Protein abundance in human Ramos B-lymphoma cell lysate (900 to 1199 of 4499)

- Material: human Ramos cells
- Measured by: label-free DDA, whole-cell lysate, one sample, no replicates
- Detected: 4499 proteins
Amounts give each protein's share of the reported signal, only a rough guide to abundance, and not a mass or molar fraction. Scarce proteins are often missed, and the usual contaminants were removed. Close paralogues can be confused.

symbol	name	share (%)
SEC23B	Protein transport protein Sec23B	0.014
MTHFD1L	Monofunctional C1-tetrahydrofolate synthase, mitochondrial	0.014
SCRN1	Secernin-1	0.014
GTF2F1	General transcription factor IIF subunit 1	0.014
TCERG1	Transcription elongation regulator 1	0.014
NT5DC1	5'-nucleotidase domain-containing protein 1	0.014
CASP3	Caspase-3	0.014
RFC4	Replication factor C subunit 4	0.014
RPE	Ribulose-phosphate 3-epimerase	0.014
NIP7	60S ribosome subunit biogenesis protein NIP7 homolog	0.014
GNB2	Guanine nucleotide-binding protein G(I)/G(S)/G(T) subunit beta-2	0.014
POFUT1	GDP-fucose protein O-fucosyltransferase 1	0.014
SART3	Spliceosome associated factor 3, U4/U6 recycling protein	0.014
UBQLN1	Ubiquilin-1	0.014
SKIC8	Superkiller complex protein 8	0.014
SUCLG1	Succinate--CoA ligase [ADP/GDP-forming] subunit alpha, mitochondrial	0.014
G3BP2	Ras GTPase-activating protein-binding protein 2	0.014
SRSF5	Serine/arginine-rich splicing factor 5	0.014
ERAP1	Endoplasmic reticulum aminopeptidase 1	0.014
GNAI2	Guanine nucleotide-binding protein G(i) subunit alpha-2	0.014
ANXA7	Annexin A7	0.014
RBM25	RNA-binding protein 25	0.014
OGDH	2-oxoglutarate dehydrogenase complex component E1	0.013
EIF4G2	Eukaryotic translation initiation factor 4 gamma 2	0.013
API5	Apoptosis inhibitor 5	0.013
PFDN6	Prefoldin subunit 6	0.013
TIAL1	Nucleolysin TIAR	0.013
CLUH	Clustered mitochondria protein homolog	0.013
XRN2	5'-3' exoribonuclease 2	0.013
RPN2	Dolichyl-diphosphooligosaccharide--protein glycosyltransferase subunit 2	0.013
ENSA	Alpha-endosulfine	0.013
CCAR1	Cell division cycle and apoptosis regulator protein 1	0.013
GDI1	Rab GDP dissociation inhibitor alpha	0.013
ADRM1	Proteasomal ubiquitin receptor ADRM1	0.013
HADHB	Trifunctional enzyme subunit beta, mitochondrial	0.013
MKI67	Proliferation marker protein Ki-67	0.013
MRPS22	Small ribosomal subunit protein mS22	0.013
LRRFIP1	Leucine-rich repeat flightless-interacting protein 1	0.013
ATP5MF	ATP synthase F(0) complex subunit f, mitochondrial	0.013
CHD4	Chromodomain-helicase-DNA-binding protein 4	0.013
FXR1	RNA-binding protein FXR1	0.013
AIFM1	Apoptosis-inducing factor 1, mitochondrial	0.013
UBR5	E3 ubiquitin-protein ligase UBR5	0.013
NCBP1	Nuclear cap-binding protein subunit 1	0.013
EEF1A2	Elongation factor 1-alpha 2	0.013
MANF	Mesencephalic astrocyte-derived neurotrophic factor	0.013
LSM5	U6 snRNA-associated Sm-like protein LSm5	0.013
POLE3	DNA polymerase epsilon subunit 3	0.013
MTA2	Metastasis-associated protein MTA2	0.013
PREP	Prolyl endopeptidase	0.013
CD79B	B-cell antigen receptor complex-associated protein beta chain	0.013
ACIN1	Apoptotic chromatin condensation inducer in the nucleus	0.013
SLIRP	SRA stem-loop-interacting RNA-binding protein, mitochondrial	0.013
TSFM	Elongation factor Ts, mitochondrial	0.013
IDH3B	Isocitrate dehydrogenase [NAD] subunit beta, mitochondrial	0.013
GRWD1	Glutamate-rich WD repeat-containing protein 1	0.013
FIP1L1	Pre-mRNA 3'-end-processing factor FIP1	0.013
PRPF4	U4/U6 small nuclear ribonucleoprotein Prp4	0.013
SMARCC2	SWI/SNF complex subunit SMARCC2	0.013
RNASEH2A	Ribonuclease H2 subunit A	0.013
CARHSP1	Calcium-regulated heat-stable protein 1	0.013
UCHL5	Ubiquitin carboxyl-terminal hydrolase isozyme L5	0.013
GAR1	H/ACA ribonucleoprotein complex subunit 1	0.013
CAPN1	Calpain-1 catalytic subunit	0.013
NAGK	N-acetyl-D-glucosamine kinase	0.013
AASDHPPT	L-aminoadipate-semialdehyde dehydrogenase-phosphopantetheinyl transferase	0.013
GCN1	Stalled ribosome sensor GCN1	0.013
FLNA	Filamin-A	0.013
AKR7A2	Aflatoxin B1 aldehyde reductase member 2	0.013
DYNC1I2	Cytoplasmic dynein 1 intermediate chain 2	0.013
PRPF31	U4/U6 small nuclear ribonucleoprotein Prp31	0.013
OSTF1	Osteoclast-stimulating factor 1	0.013
POP1	Ribonucleases P/MRP protein subunit POP1	0.013
STK26	Serine/threonine-protein kinase 26	0.013
C11orf54	Ester hydrolase C11orf54	0.013
TXNDC12	Thioredoxin domain-containing protein 12	0.013
DNAJC2	DnaJ homolog subfamily C member 2	0.013
DAP3	Small ribosomal subunit protein mS29	0.013
LSM4	U6 snRNA-associated Sm-like protein LSm4	0.013
PPP1R14B	Protein phosphatase 1 regulatory subunit 14B	0.013
PTCD3	Small ribosomal subunit protein mS39	0.013
SUCLA2	Succinate--CoA ligase [ADP-forming] subunit beta, mitochondrial	0.013
VTA1	Vacuolar protein sorting-associated protein VTA1 homolog	0.013
CBX5	Chromobox protein homolog 5	0.013
SAFB2	Scaffold attachment factor B2	0.013
PTPA	Serine/threonine-protein phosphatase 2A activator	0.012
DKC1	H/ACA ribonucleoprotein complex subunit DKC1	0.012
ZC3H15	Zinc finger CCCH domain-containing protein 15	0.012
SDHB	Succinate dehydrogenase [ubiquinone] iron-sulfur subunit, mitochondrial	0.012
NOP56	Nucleolar protein 56	0.012
DDX42	ATP-dependent RNA helicase DDX42	0.012
RNPS1	RNA-binding protein with serine-rich domain 1	0.012
SMARCA5	SWI/SNF-related matrix-associated actin-dependent regulator of chromatin subfamily A member 5	0.012
NAE1	NEDD8-activating enzyme E1 regulatory subunit	0.012
ACSL4	Long-chain-fatty-acid--CoA ligase 4	0.012
PITPNB	Phosphatidylinositol transfer protein beta isoform	0.012
TIMM44	Mitochondrial import inner membrane translocase subunit TIM44	0.012
SNRNP40	U5 small nuclear ribonucleoprotein 40 kDa protein	0.012
TACO1	Translational activator of cytochrome c oxidase 1	0.012
AP1B1	AP-1 complex subunit beta-1	0.012
VAPA	Vesicle-associated membrane protein-associated protein A	0.012
UQCRC2	Cytochrome b-c1 complex subunit 2, mitochondrial	0.012
SEC13	Protein SEC13 homolog	0.012
GABARAPL2	Gamma-aminobutyric acid receptor-associated protein-like 2	0.012
SSRP1	FACT complex subunit SSRP1	0.012
SUB1	Activated RNA polymerase II transcriptional coactivator p15	0.012
EIF2B1	Translation initiation factor eIF2B subunit alpha	0.012
LUC7L3	Luc7-like protein 3	0.012
SSR1	Translocon-associated protein subunit alpha	0.012
DNAJB1	DnaJ homolog subfamily B member 1	0.012
GRK2	Beta-adrenergic receptor kinase 1	0.012
DNPEP	Aspartyl aminopeptidase	0.012
GLS	Glutaminase kidney isoform, mitochondrial	0.012
NUDCD1	NudC domain-containing protein 1	0.012
HSD17B12	Very-long-chain 3-oxoacyl-CoA reductase	0.012
RPL36A	Large ribosomal subunit protein eL42	0.012
SEC24C	Protein transport protein Sec24C	0.012
APEH	Acylamino-acid-releasing enzyme	0.012
RAB1B	Ras-related protein Rab-1B	0.012
MRPS7	Small ribosomal subunit protein uS7m	0.012
CLPP	ATP-dependent Clp protease proteolytic subunit, mitochondrial	0.012
PSMB10	Proteasome subunit beta type-10	0.012
TMED10	Transmembrane emp24 domain-containing protein 10	0.012
PYCARD	Apoptosis-associated speck-like protein containing a CARD	0.012
PIN1	Peptidyl-prolyl cis-trans isomerase NIMA-interacting 1	0.012
TK1	Thymidine kinase, cytosolic	0.012
CAMK2D	Calcium/calmodulin-dependent protein kinase type II subunit delta	0.012
CD81	CD81 antigen	0.012
RRP12	RRP12-like protein	0.012
TKFC	Triokinase/FMN cyclase	0.012
SUPT5H	Transcription elongation factor SPT5	0.012
SEC31A	Protein transport protein Sec31A	0.012
AP2A1	AP-2 complex subunit alpha-1	0.012
SUPT16H	FACT complex subunit SPT16	0.012
MRPL11	Large ribosomal subunit protein uL11m	0.012
POLR2E	DNA-directed RNA polymerases I, II, and III subunit RPABC1	0.012
MRPS28	Small ribosomal subunit protein bS1m	0.011
TXN2	Thioredoxin, mitochondrial	0.011
AARSD1	Alanyl-tRNA editing protein Aarsd1	0.011
FKBP3	Peptidyl-prolyl cis-trans isomerase FKBP3	0.011
LARP7	La-related protein 7	0.011
LSM7	U6 snRNA-associated Sm-like protein LSm7	0.011
TYMS	Thymidylate synthase	0.011
LRRC47	Leucine-rich repeat-containing protein 47	0.011
ZNF326	DBIRD complex subunit ZNF326	0.011
SCP2	Sterol carrier protein 2	0.011
TRNT1	CCA tRNA nucleotidyltransferase 1, mitochondrial	0.011
GALK1	Galactokinase	0.011
PMPCA	Mitochondrial-processing peptidase subunit alpha	0.011
FAM107B	Protein FAM107B	0.011
RPRD1B	Regulation of nuclear pre-mRNA domain-containing protein 1B	0.011
GRSF1	G-rich sequence factor 1	0.011
MACROH2A1	Core histone macro-H2A.1	0.011
NAPA	Alpha-soluble NSF attachment protein	0.011
CKAP5	Cytoskeleton-associated protein 5	0.011
SUCLG2	Succinate--CoA ligase [GDP-forming] subunit beta, mitochondrial	0.011
PFDN4	Prefoldin subunit 4	0.011
RAE1	mRNA export factor RAE1	0.011
NCAPD2	Condensin complex subunit 1	0.011
VAT1	Synaptic vesicle membrane protein VAT-1 homolog	0.011
NXF1	Nuclear RNA export factor 1	0.011
COPS2	COP9 signalosome complex subunit 2	0.011
FCRLA	Fc receptor-like A	0.011
UFD1	Ubiquitin recognition factor in ER-associated degradation protein 1	0.011
FDFT1	Squalene synthase	0.011
THUMPD1	THUMP domain-containing protein 1	0.011
DDX19A	ATP-dependent RNA helicase DDX19A	0.011
UQCRC1	Cytochrome b-c1 complex subunit 1, mitochondrial	0.011
UBA3	NEDD8-activating enzyme E1 catalytic subunit	0.011
DFFA	DNA fragmentation factor subunit alpha	0.011
CPSF2	Cleavage and polyadenylation specificity factor subunit 2	0.011
MRPS9	Small ribosomal subunit protein uS9m	0.011
PSIP1	PC4 and SFRS1-interacting protein	0.011
MYBBP1A	Myb-binding protein 1A	0.011
USP39	Ubiquitin carboxyl-terminal hydrolase 39	0.011
CUL3	Cullin-3	0.011
CARM1	Histone-arginine methyltransferase CARM1	0.011
NT5C3A	Cytosolic 5'-nucleotidase 3A	0.011
MIX23	Protein MIX23	0.011
SNRPF	Small nuclear ribonucleoprotein F	0.011
ATXN10	Ataxin-10	0.011
ACOT13	Acyl-coenzyme A thioesterase 13	0.011
SF3A2	Splicing factor 3A subunit 2	0.011
RANBP3	Ran-binding protein 3	0.011
SMC3	Structural maintenance of chromosomes protein 3	0.011
RAB2A	Ras-related protein Rab-2A	0.011
H1-10	Histone H1.10	0.011
DENR	Density-regulated protein	0.011
PRP4K	Serine/threonine-protein kinase PRP4 homolog	0.011
FTSJ3	pre-rRNA 2'-O-ribose RNA methyltransferase FTSJ3	0.011
WDHD1	WD repeat and HMG-box DNA-binding protein 1	0.011
POU2F1	POU domain, class 2, transcription factor 1	0.011
EIF4A2	Eukaryotic initiation factor 4A-II	0.011
SH3BGRL	Adapter SH3BGRL	0.011
METAP1	Methionine aminopeptidase 1	0.011
SRP72	Signal recognition particle subunit SRP72	0.01
EDF1	Endothelial differentiation-related factor 1	0.01
PLAA	Phospholipase A-2-activating protein	0.01
GCA	Grancalcin	0.01
KRR1	KRR1 small subunit processome component homolog	0.01
IMPA1	Inositol monophosphatase 1	0.01
TFG	Protein TFG	0.01
GGCT	Gamma-glutamylcyclotransferase	0.01
FAM98A	Protein FAM98A	0.01
PRMT3	Protein arginine N-methyltransferase 3	0.01
PYGB	Glycogen phosphorylase, brain form	0.01
ATOX1	Copper transport protein ATOX1	0.01
CSNK2A2	Casein kinase II subunit alpha'	0.01
EIF4EBP1	Eukaryotic translation initiation factor 4E-binding protein 1	0.01
SDF2L1	Stromal cell-derived factor 2-like protein 1	0.01
SMC1A	Structural maintenance of chromosomes protein 1A	0.01
EPS15	Epidermal growth factor receptor substrate 15	0.01
ATP5PB	ATP synthase peripheral stalk subunit b, mitochondrial	0.01
TIPRL	TIP41-like protein	0.01
NDUFS1	NADH-ubiquinone oxidoreductase 75 kDa subunit, mitochondrial	0.01
NOP58	Nucleolar protein 58	0.01
KIF2C	Kinesin-like protein KIF2C	0.01
GEMIN5	Gem-associated protein 5	0.01
SF3B5	Splicing factor 3B subunit 5	0.01
EPB41L2	Band 4.1-like protein 2	0.01
NCF1	Neutrophil cytosol factor 1	0.01
POLR2H	DNA-directed RNA polymerases I, II, and III subunit RPABC3	0.01
RANBP2	E3 SUMO-protein ligase RanBP2	0.01
ZNF706	Zinc finger protein 706	0.01
PHF6	PHD finger protein 6	0.01
MYO1E	Unconventional myosin-Ie	0.01
SMARCC1	SWI/SNF complex subunit SMARCC1	0.01
UBAP2	Ubiquitin-associated protein 2	0.01
PTPN11	Tyrosine-protein phosphatase non-receptor type 11	0.01
DDX27	Probable ATP-dependent RNA helicase DDX27	0.01
LTV1	Protein LTV1 homolog	0.01
TSNAX	Translin-associated protein X	0.01
ELMO1	Engulfment and cell motility protein 1	0.01
DNAJC8	DnaJ homolog subfamily C member 8	0.01
MRPL39	Large ribosomal subunit protein mL39	0.01
TRMT10C	tRNA methyltransferase 10 homolog C	0.01
WIPF1	WAS/WASL-interacting protein family member 1	0.01
PMPCB	Mitochondrial-processing peptidase subunit beta	0.01
NCAPH	Condensin complex subunit 2	0.01
WDR5	WD repeat-containing protein 5	0.01
STK4	Serine/threonine-protein kinase 4	0.01
MVD	Diphosphomevalonate decarboxylase	0.01
FUBP3	Far upstream element-binding protein 3	0.0099
MESD	LRP chaperone MESD	0.0099
RBM26	RNA-binding protein 26	0.0099
EMG1	Ribosomal RNA small subunit methyltransferase NEP1	0.0099
IARS2	Isoleucine--tRNA ligase, mitochondrial	0.0099
PUM3	Pumilio homolog 3	0.0099
DHX36	ATP-dependent DNA/RNA helicase DHX36	0.0099
BANF1	Barrier-to-autointegration factor	0.0098
MRPL46	Large ribosomal subunit protein mL46	0.0098
TBL1XR1	F-box-like/WD repeat-containing protein TBL1XR1	0.0098
GLRX5	Glutaredoxin-related protein 5, mitochondrial	0.0098
EDC4	Enhancer of mRNA-decapping protein 4	0.0098
IPO4	Importin-4	0.0098
CKMT1A	Creatine kinase U-type, mitochondrial	0.0098
CHTOP	Chromatin target of PRMT1 protein	0.0098
HINT2	Adenosine 5'-monophosphoramidase HINT2	0.0098
GPS1	COP9 signalosome complex subunit 1	0.0097
MAP2K1	Dual specificity mitogen-activated protein kinase kinase 1	0.0097
PSME4	Proteasome activator complex subunit 4	0.0097
EIF2B5	Translation initiation factor eIF2B subunit epsilon	0.0097
CUTC	Copper homeostasis protein cutC homolog	0.0097
PQBP1	Polyglutamine-binding protein 1	0.0096
EIF2B3	Translation initiation factor eIF2B subunit gamma	0.0096
ALDH18A1	Delta-1-pyrroline-5-carboxylate synthase	0.0096
CDV3	Protein CDV3 homolog	0.0096
ATP5PF	ATP synthase peripheral stalk subunit F6, mitochondrial	0.0096
NAA25	N-alpha-acetyltransferase 25, NatB auxiliary subunit	0.0096
MRPL4	Large ribosomal subunit protein uL4m	0.0096
NIF3L1	NIF3-like protein 1	0.0095
MTDH	Protein LYRIC	0.0095
SNX5	Sorting nexin-5	0.0095
DOCK2	Dedicator of cytokinesis protein 2	0.0095
CYFIP2	Cytoplasmic FMR1-interacting protein 2	0.0095
CYB5R3	NADH-cytochrome b5 reductase 3	0.0095
POLR2A	DNA-directed RNA polymerase II subunit RPB1	0.0095
LPXN	Leupaxin	0.0095
SETD7	Histone-lysine N-methyltransferase SETD7	0.0095
PLPBP	Pyridoxal phosphate homeostasis protein	0.0095
MRPL44	Large ribosomal subunit protein mL44	0.0095
LAMTOR5	Ragulator complex protein LAMTOR5	0.0094
IFT25	Intraflagellar transport protein 25 homolog	0.0094
RAC2	Ras-related C3 botulinum toxin substrate 2	0.0094
H1-3	Histone H1.3	0.0094
BYSL	Bystin	0.0094
BAG6	Large proline-rich protein BAG6	0.0094
NRDC	Nardilysin	0.0093
REL	Proto-oncogene c-Rel	0.0093
POLD1	DNA polymerase delta catalytic subunit	0.0093
CTCF	Transcriptional repressor CTCF	0.0093
NDUFS3	NADH dehydrogenase [ubiquinone] iron-sulfur protein 3, mitochondrial	0.0093
GRPEL1	GrpE protein homolog 1, mitochondrial	0.0093
TRA2A	Transformer-2 protein homolog alpha	0.0093
THOC3	THO complex subunit 3	0.0093
DARS2	Aspartate--tRNA ligase, mitochondrial	0.0093
MRPL49	Large ribosomal subunit protein mL49	0.0093
RRM2B	Ribonucleoside-diphosphate reductase subunit M2 B	0.0092
POLR2C	DNA-directed RNA polymerase II subunit RPB3	0.0092
THYN1	Thymocyte nuclear protein 1	0.0092